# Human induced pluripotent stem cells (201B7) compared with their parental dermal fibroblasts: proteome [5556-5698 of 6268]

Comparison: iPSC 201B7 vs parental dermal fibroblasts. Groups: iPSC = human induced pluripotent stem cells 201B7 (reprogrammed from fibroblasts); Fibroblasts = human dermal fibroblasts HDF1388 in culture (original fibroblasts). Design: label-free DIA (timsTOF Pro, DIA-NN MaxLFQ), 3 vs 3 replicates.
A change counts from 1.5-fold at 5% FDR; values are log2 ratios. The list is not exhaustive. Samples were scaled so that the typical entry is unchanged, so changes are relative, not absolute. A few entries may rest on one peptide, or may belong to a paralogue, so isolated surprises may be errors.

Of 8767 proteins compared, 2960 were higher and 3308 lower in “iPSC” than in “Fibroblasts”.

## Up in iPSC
• CAND2 – Cullin-associated NEDD8-dissociated protein 2: +0.8, 3/3 agree
• LIN37 – Protein lin-37 homolog: +0.8, 3/3 agree
• MAP7D3 – MAP7 domain-containing protein 3: +0.8, 3/3 agree
• GPHN – Gephyrin: +0.8, 3/3 agree
• CHKA – Choline kinase alpha: +0.7, 3/3 agree
• WDR48 – WD repeat-containing protein 48: +0.7, 3/3 agree
• SMYD5 – Protein-lysine N-trimethyltransferase SMYD5: +0.7, 3/3 agree
• CACTIN – Splicing factor Cactin: +0.7, 3/3 agree
• MMUT – Methylmalonyl-CoA mutase, mitochondrial: +0.7, 3/3 agree
• WWOX – WW domain-containing oxidoreductase: +0.7, 3/3 agree
• GSK3A – Glycogen synthase kinase-3 alpha: +0.7, 3/3 agree
• FRA10AC1 – Protein FRA10AC1: +0.7, 3/3 agree
• POP1 – Ribonucleases P/MRP protein subunit POP1: +0.7, 3/3 agree
• PDCD10 – Programmed cell death protein 10: +0.7, 3/3 agree
• MRPS9 – Small ribosomal subunit protein uS9m: +0.7, 3/3 agree
• CTU2 – Cytoplasmic tRNA 2-thiolation protein 2: +0.7, 3/3 agree
• MED4 – Mediator of RNA polymerase II transcription subunit 4: +0.7, 3/3 agree
• MRPS18A – Large ribosomal subunit protein mL66: +0.7, 3/3 agree
• ARMC5 – Armadillo repeat-containing protein 5: +0.7, 3/3 agree
• MRPS28 – Small ribosomal subunit protein bS1m: +0.7, 3/3 agree
• GFPT2 – Glutamine--fructose-6-phosphate aminotransferase [isomerizing] 2: +0.7, 3/3 agree
• USP14 – Ubiquitin carboxyl-terminal hydrolase 14: +0.7, 3/3 agree
• TSPYL1 – Testis-specific Y-encoded-like protein 1: +0.7, 3/3 agree
• PNP – Purine nucleoside phosphorylase: +0.7, 3/3 agree
• RPL7 – Large ribosomal subunit protein uL30: +0.7, 3/3 agree
• RSBN1 – Lysine-specific demethylase 9: +0.7, 3/3 agree
• SNRNP27 – U4/U6.U5 small nuclear ribonucleoprotein 27 kDa protein: +0.7, 3/3 agree
• HNRNPU – Heterogeneous nuclear ribonucleoprotein U: +0.7, 3/3 agree
• RUVBL2 – RuvB-like 2: +0.7, 3/3 agree
• UBL7 – Ubiquitin-like protein 7: +0.7, 3/3 agree
• TP53BP2 – Apoptosis-stimulating of p53 protein 2: +0.7, 3/3 agree
• CDK7 – Cyclin-dependent kinase 7: +0.7, 3/3 agree
• ZNRD2 – Protein ZNRD2: +0.7, 3/3 agree
• CHMP2B – Charged multivesicular body protein 2b: +0.7, 3/3 agree
• CLPB – Mitochondrial disaggregase: +0.7, 3/3 agree
• COPG2 – Coatomer subunit gamma-2: +0.7, 3/3 agree
• NIF3L1 – NIF3-like protein 1: +0.7, 3/3 agree
• RPL31 – Large ribosomal subunit protein eL31: +0.7, 3/3 agree
• BANF1 – Barrier-to-autointegration factor: +0.7, 3/3 agree
• DCAKD – Dephospho-CoA kinase domain-containing protein: +0.7, 3/3 agree
• CNOT3 – CCR4-NOT transcription complex subunit 3: +0.7, 3/3 agree
• NAB2 – NGFI-A-binding protein 2: +0.7, 3/3 agree
• HSD17B10 – 3-hydroxyacyl-CoA dehydrogenase type-2: +0.7, 3/3 agree
• DDX1 – ATP-dependent RNA helicase DDX1: +0.7, 3/3 agree
• PUF60 – Poly(U)-binding-splicing factor PUF60: +0.7, 3/3 agree
• AASDHPPT – L-aminoadipate-semialdehyde dehydrogenase-phosphopantetheinyl transferase: +0.7, 3/3 agree
• FUOM – Fucose mutarotase: +0.7, 3/3 agree
• CSDE1 – Cold shock domain-containing protein E1: +0.7, 3/3 agree
• BRAT1 – Integrator complex assembly factor BRAT1: +0.7, 3/3 agree
• MTA2 – Metastasis-associated protein MTA2: +0.7, 3/3 agree
• NCOA7 – Nuclear receptor coactivator 7: +0.7, 3/3 agree
• SUGT1 – Protein SGT1 homolog: +0.7, 3/3 agree
• MED11 – Mediator of RNA polymerase II transcription subunit 11: +0.7, 3/3 agree
• MRPL15 – Large ribosomal subunit protein uL15m: +0.7, 3/3 agree
• FAR1 – Fatty acyl-CoA reductase 1: +0.7, 3/3 agree
• DUS2 – tRNA-dihydrouridine(20) synthase [NAD(P)+]-like: +0.7, 3/3 agree
• USP9Y – Ubiquitin carboxyl-terminal hydrolase 9Y: +0.7, 3/3 agree
• DTWD2 – tRNA-uridine aminocarboxypropyltransferase 2: +0.7, 3/3 agree
• CCT3 – T-complex protein 1 subunit gamma: +0.7, 3/3 agree
• HEATR6 – HEAT repeat-containing protein 6: +0.7, 3/3 agree
• MRPL14 – Large ribosomal subunit protein uL14m: +0.7, 3/3 agree
• PTPRF – Receptor-type tyrosine-protein phosphatase F: +0.7, 3/3 agree
• PTPMT1 – Phosphatidylglycerophosphatase and protein-tyrosine phosphatase 1: +0.7, 3/3 agree
• UIMC1 – BRCA1-A complex subunit RAP80: +0.7, 3/3 agree
• IFRD2 – Interferon-related developmental regulator 2: +0.7, 3/3 agree
• ZBED5 – Zinc finger BED domain-containing protein 5: +0.7, 3/3 agree
• PSAT1 – Phosphoserine aminotransferase: +0.7, 3/3 agree
• MMADHC – Cobalamin trafficking protein CblD: +0.7, 3/3 agree
• SRSF10 – Serine/arginine-rich splicing factor 10: +0.7, 3/3 agree
• TRIR – Telomerase RNA component interacting RNase: +0.7, 3/3 agree
• DHRS3 – Short-chain dehydrogenase/reductase 3: +0.7, 3/3 agree
• PMPCA – Mitochondrial-processing peptidase subunit alpha: +0.7, 3/3 agree

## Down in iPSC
• ING2 – Inhibitor of growth protein 2: -0.9, 3/3 agree
• NISCH – Nischarin: -0.9, 3/3 agree
• TGFBRAP1 – Transforming growth factor-beta receptor-associated protein 1: -0.9, 3/3 agree
• CCDC18 – Coiled-coil domain-containing protein 18: -0.9, 3/3 agree
• POMGNT1 – Protein O-linked-mannose beta-1,2-N-acetylglucosaminyltransferase 1: -0.9, 3/3 agree
• GNB1 – Guanine nucleotide-binding protein G(I)/G(S)/G(T) subunit beta-1: -0.9, 3/3 agree
• SCO2 – Protein SCO2 homolog, mitochondrial: -0.9, 3/3 agree
• CDK5 – Cyclin-dependent kinase 5: -0.9, 3/3 agree
• RABGAP1 – Rab GTPase-activating protein 1: -0.9, 3/3 agree
• Mgu – Uroporphyrinogen-III synthase: -0.9, 3/3 agree
• CLN5 – Bis(monoacylglycero)phosphate synthase CLN5: -0.9, 3/3 agree
• FZD2 – Frizzled-2: -0.9, 3/3 agree
• QSOX2 – Sulfhydryl oxidase 2: -0.9, 3/3 agree
• RAB1B – Ras-related protein Rab-1B: -0.9, 3/3 agree
• PHKB – Phosphorylase b kinase regulatory subunit beta: -0.9, 3/3 agree
• CAMLG – Guided entry of tail-anchored proteins factor CAMLG: -0.9, 3/3 agree
• ARCN1 – Coatomer subunit delta: -0.9, 3/3 agree
• SPTLC1 – Serine palmitoyltransferase 1: -0.9, 3/3 agree
• TAF6L – TAF6-like RNA polymerase II p300/CBP-associated factor-associated factor 65 kDa subunit 6L: -0.9, 3/3 agree
• TMOD3 – Tropomodulin-3: -0.9, 3/3 agree
• CHST14 – Carbohydrate sulfotransferase 14: -0.8, 3/3 agree
• STT3A – Dolichyl-diphosphooligosaccharide--protein glycosyltransferase subunit STT3A: -0.8, 3/3 agree
• VAC14 – Protein VAC14 homolog: -0.8, 3/3 agree
• CCDC167 – Coiled-coil domain-containing protein 167: -0.8, 3/3 agree
• MREG – Melanoregulin: -0.8, 3/3 agree
• ADRM1 – Proteasomal ubiquitin receptor ADRM1: -0.8, 3/3 agree
• YPEL5 – Protein yippee-like 5: -0.8, 3/3 agree
• JAGN1 – Protein jagunal homolog 1: -0.8, 3/3 agree
• KDSR – 3-ketodihydrosphingosine reductase: -0.8, 3/3 agree
• TNKS1BP1 – 182 kDa tankyrase-1-binding protein: -0.8, 3/3 agree
• HDLBP – Vigilin: -0.8, 3/3 agree
• OGFOD3 – 2-oxoglutarate and iron-dependent oxygenase domain-containing protein 3: -0.8, 3/3 agree
• MICU1 – Calcium uptake protein 1, mitochondrial: -0.8, 3/3 agree
• MAPDA – N6-Methyl-AMP deaminase: -0.8, 3/3 agree
• AXIN1 – Axin-1: -0.8, 3/3 agree
• CEP44 – Centrosomal protein of 44 kDa: -0.8, 3/3 agree
• C5orf24 – UPF0461 protein C5orf24: -0.8, 3/3 agree
• PATL1 – Protein PAT1 homolog 1: -0.8, 3/3 agree
• VTA1 – Vacuolar protein sorting-associated protein VTA1 homolog: -0.8, 3/3 agree
• GNG2 – Guanine nucleotide-binding protein G(I)/G(S)/G(O) subunit gamma-2: -0.8, 3/3 agree
• VDAC1 – Non-selective voltage-gated ion channel VDAC1: -0.8, 3/3 agree
• PAXX – Protein PAXX: -0.8, 3/3 agree
• EPM2AIP1 – EPM2A-interacting protein 1: -0.8, 3/3 agree
• TCEAL1 – Transcription elongation factor A protein-like 1: -0.8, 2/2 agree
• KAT8 – Histone acetyltransferase KAT8: -0.8, 3/3 agree
• GPSM1 – G-protein-signaling modulator 1: -0.8, 3/3 agree
• BORCS7 – BLOC-1-related complex subunit 7: -0.8, 3/3 agree
• CEP162 – Centrosomal protein of 162 kDa: -0.8, 3/3 agree
• TMEM30A – Cell cycle control protein 50A: -0.8, 3/3 agree
• SMIM11 – Small integral membrane protein 11: -0.8, 3/3 agree
• FBXL4 – F-box/LRR-repeat protein 4: -0.8, 3/3 agree
• WDSUB1 – WD repeat, SAM and U-box domain-containing protein 1: -0.8, 3/3 agree
• PEX3 – Peroxisomal biogenesis factor 3: -0.8, 3/3 agree
• PRKAB1 – 5'-AMP-activated protein kinase subunit beta-1: -0.8, 3/3 agree
• DAG1 – Dystroglycan 1: -0.8, 3/3 agree
• MSN – Moesin: -0.8, 3/3 agree
• CIC – Protein capicua homolog: -0.8, 3/3 agree
• MIA3 – Transport and Golgi organization protein 1 homolog: -0.8, 3/3 agree
• ARSK – Arylsulfatase K: -0.8, 3/3 agree
• IFT88 – Intraflagellar transport protein 88 homolog: -0.8, 3/3 agree
• DBI – Acyl-CoA-binding protein: -0.8, 3/3 agree
• TIMM17A – Mitochondrial import inner membrane translocase subunit Tim17-A: -0.8, 3/3 agree
• UBTD2 – Ubiquitin domain-containing protein 2: -0.8, 3/3 agree
• EXOSC3 – Exosome complex component RRP40: -0.8, 3/3 agree
• COPB1 – Coatomer subunit beta: -0.8, 3/3 agree
• SLC35B2 – Adenosine 3'-phospho 5'-phosphosulfate transporter 1: -0.8, 3/3 agree
• SKIC2 – Superkiller complex protein 2: -0.8, 3/3 agree
• PTER – N-acetyltaurine hydrolase: -0.8, 3/3 agree
• PCNT – Pericentrin: -0.8, 3/3 agree
• RPS6KC1 – Ribosomal protein S6 kinase delta-1: -0.8, 3/3 agree
• TMEM259 – Membralin: -0.8, 3/3 agree